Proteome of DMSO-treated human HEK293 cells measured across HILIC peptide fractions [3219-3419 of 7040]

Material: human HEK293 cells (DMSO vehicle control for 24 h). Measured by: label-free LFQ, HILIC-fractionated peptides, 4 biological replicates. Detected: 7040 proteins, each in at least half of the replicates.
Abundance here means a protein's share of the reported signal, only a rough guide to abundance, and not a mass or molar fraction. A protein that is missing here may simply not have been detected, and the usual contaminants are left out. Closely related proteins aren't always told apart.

- LPP: 34 ppm
- REXO4: 34 ppm
- BLM: 34 ppm
- INA: 34 ppm
- KIDINS220: 34 ppm
- GMPPA: 34 ppm
- HARS2: 34 ppm
- PPP1R9B: 34 ppm
- GNA13: 34 ppm
- DCTD: 34 ppm
- ASRGL1: 34 ppm
- ABCB7: 34 ppm
- CCNA2: 34 ppm
- TPD52L1: 34 ppm
- NELFE: 34 ppm
- PTGR1: 34 ppm
- PPHLN1: 34 ppm
- KIF23: 34 ppm
- ANAPC4: 34 ppm
- MEAK7: 34 ppm
- CRNKL1: 34 ppm
- NDUFB8: 34 ppm
- SHPRH: 34 ppm
- RPRD2: 34 ppm
- COA1: 34 ppm
- RIDA: 34 ppm
- DCTN4: 34 ppm
- CHTF18: 34 ppm
- MSH3: 34 ppm
- ARF6: 34 ppm
- METTL2B: 33 ppm
- OSTF1: 33 ppm
- LSR: 33 ppm
- DNAAF10: 33 ppm
- CENPE: 33 ppm
- EXOC1: 33 ppm
- NUP58: 33 ppm
- BOD1L1: 33 ppm
- ARMC1: 33 ppm
- GOPC: 33 ppm
- GINS4: 33 ppm
- GGA2: 33 ppm
- ZC3HC1: 33 ppm
- NACC1: 33 ppm
- FTH1: 33 ppm
- PTCD1: 33 ppm
- NFKB1: 33 ppm
- PITHD1: 33 ppm
- SLC25A20: 33 ppm
- RELA: 33 ppm
- CHCHD4: 33 ppm
- ASMTL: 33 ppm
- NOL12: 33 ppm
- DPH5: 33 ppm
- INTS13: 33 ppm
- TKFC: 33 ppm
- CUTC: 33 ppm
- MRRF: 33 ppm
- UBL4A: 33 ppm
- PHF10: 33 ppm
- LTN1: 33 ppm
- EXOC8: 33 ppm
- MVB12A: 33 ppm
- FOXK1: 33 ppm
- DNAJC11: 33 ppm
- MED29: 33 ppm
- ZFHX4: 33 ppm
- FHIP2A: 33 ppm
- MAST3: 33 ppm
- RANBP9: 33 ppm
- ICE1: 33 ppm
- AP1S2: 33 ppm
- SHOC2: 33 ppm
- USP11: 33 ppm
- ZNF845: 33 ppm
- FLYWCH2: 33 ppm
- ASB6: 33 ppm
- H1-0: 33 ppm
- CHP1: 33 ppm
- ACBD5: 33 ppm
- SREK1: 33 ppm
- DPP9: 33 ppm
- SRBD1: 32 ppm
- SHCBP1: 32 ppm
- TMED5: 32 ppm
- NMD3: 32 ppm
- PCF11: 32 ppm
- PDE12: 32 ppm
- NIPBL: 32 ppm
- NFXL1: 32 ppm
- UQCC1: 32 ppm
- DCAF13: 32 ppm
- SAMD1: 32 ppm
- RPP40: 32 ppm
- SETX: 32 ppm
- PYGO2: 32 ppm
- EMC3: 32 ppm
- TRMT13: 32 ppm
- TFDP1: 32 ppm
- CRBN: 32 ppm
- LMF2: 32 ppm
- HAUS2: 32 ppm
- OSBPL1A: 32 ppm
- AARSD1: 32 ppm
- DNAJC19: 32 ppm
- UBE3A: 32 ppm
- ITPR3: 32 ppm
- CARS2: 32 ppm
- LPCAT2: 32 ppm
- MAPK14: 32 ppm
- TIPIN: 32 ppm
- SMARCAD1: 32 ppm
- CGGBP1: 32 ppm
- TMA7: 32 ppm
- FUNDC2: 32 ppm
- CUX1: 32 ppm
- HLA-C: 32 ppm
- PLOD3: 32 ppm
- ERC1: 32 ppm
- P4HA2: 32 ppm
- PLXNB2: 32 ppm
- ERCC2: 32 ppm
- NUDCD1: 32 ppm
- TRAPPC2L: 32 ppm
- PCYOX1: 32 ppm
- ARAF: 32 ppm
- TMEM38B: 32 ppm
- CCDC59: 32 ppm
- ARIH1: 32 ppm
- RBIS: 32 ppm
- ACBD7: 32 ppm
- WDR4: 32 ppm
- DNAJC3: 32 ppm
- QRICH1: 32 ppm
- KAT8: 32 ppm
- PRRC2B: 32 ppm
- OXA1L: 32 ppm
- BCORL1: 32 ppm
- ESF1: 32 ppm
- LYRM2: 32 ppm
- RNF214: 32 ppm
- PHIP: 31 ppm
- TUBB2A: 31 ppm
- HERC4: 31 ppm
- NUDT9: 31 ppm
- RABGGTB: 31 ppm
- ZC3H6: 31 ppm
- GOLPH3: 31 ppm
- ADPGK: 31 ppm
- SURF6: 31 ppm
- LRRC1: 31 ppm
- DHX40: 31 ppm
- SRFBP1: 31 ppm
- NOL7: 31 ppm
- CUEDC2: 31 ppm
- SMARCD1: 31 ppm
- ZNF609: 31 ppm
- DENND4A: 31 ppm
- NEURL4: 31 ppm
- ADD2: 31 ppm
- VPS53: 31 ppm
- HIRIP3: 31 ppm
- XPC: 31 ppm
- CAMK1: 31 ppm
- ALDH16A1: 31 ppm
- ANLN: 31 ppm
- LSM8: 31 ppm
- SRA1: 31 ppm
- ALKBH2: 31 ppm
- BRCA1: 31 ppm
- PKN1: 31 ppm
- FTSJ1: 31 ppm
- IRAK1: 31 ppm
- FUCA1: 31 ppm
- FAM169A: 31 ppm
- RPS6KA5: 31 ppm
- MEPCE: 31 ppm
- RFX1: 31 ppm
- NUBP1: 31 ppm
- SPTY2D1: 31 ppm
- SLC38A2: 31 ppm
- VMA12: 31 ppm
- GYG1: 31 ppm
- SUGP1: 31 ppm
- KBTBD4: 31 ppm
- ATP6V0A2: 31 ppm
- ZNF384: 31 ppm
- BOLA3: 31 ppm
- YTHDF1: 31 ppm
- TIMM29: 31 ppm
- SACM1L: 31 ppm
- TTYH3: 31 ppm
- EXOC7: 31 ppm
- DGCR8: 31 ppm
- STXBP3: 31 ppm
- LAMP2: 31 ppm
- RBMX2: 31 ppm
- TRIM33: 31 ppm
- POLR3E: 31 ppm
- DCUN1D1: 31 ppm
- GRK2: 31 ppm